CAR 16:2;OH

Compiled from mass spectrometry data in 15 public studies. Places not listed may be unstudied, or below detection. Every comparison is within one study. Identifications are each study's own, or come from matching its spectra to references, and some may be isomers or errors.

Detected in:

  liver (Mus musculus) — 3 studies
  blood serum (Homo sapiens) — 2 studies
  blood serum (Rattus norvegicus) — 2 studies
  blood serum (Bos taurus) — 1 study
  urine (Homo sapiens) — 1 study
  induced pluripotent stem cells (Homo sapiens) — 1 study
  pluripotent stem cells (Homo sapiens) — 1 study
  definitive endoderm (Homo sapiens) — 1 study
  anterior foregut endoderm (Homo sapiens) — 1 study
  lung progenitor cells (Homo sapiens) — 1 study
  left ventricle (Homo sapiens) — 1 study
  blood serum (Mus musculus) — 1 study
  heart (Mus musculus) — 1 study
  kidney (Mus musculus) — 1 study
  lung (Mus musculus) — 1 study
  blood serum (Oncorhynchus mykiss) — 1 study
  blood plasma (Rattus norvegicus) — 1 study
  heart (Rattus norvegicus) — 1 study

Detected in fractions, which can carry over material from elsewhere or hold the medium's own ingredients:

  heart interstitial fluid, interstitial fluid (Mus musculus) — 1 study
  kidney interstitial fluid, interstitial fluid (Mus musculus) — 1 study
  liver interstitial fluid, interstitial fluid (Mus musculus) — 1 study
  lung interstitial fluid, interstitial fluid (Mus musculus) — 1 study

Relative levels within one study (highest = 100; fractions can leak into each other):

  Mus musculus: heart 100, kidney 11, lung 10, liver 5
  Mus musculus: heart interstitial fluid interstitial fluid 100, liver interstitial fluid interstitial fluid 90, kidney interstitial fluid interstitial fluid 55, lung interstitial fluid interstitial fluid 6

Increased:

  whole 7-day-old zebrafish larvae | ndufs2-/- vs wild type | quantified only in ndufs2 mutant (n=3)

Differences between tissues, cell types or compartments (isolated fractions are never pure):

  Mus musculus | kidney vs heart | 13× lower (n=8)
  Mus musculus interstitial fluid | kidney vs heart interstitial fluid | 2.2× lower (n=8)
  Mus musculus | liver vs heart | 23× lower (n=8)
  Mus musculus | lung vs heart | 10× lower (n=7)
  Mus musculus interstitial fluid | lung vs heart interstitial fluid | 13× lower (n=8)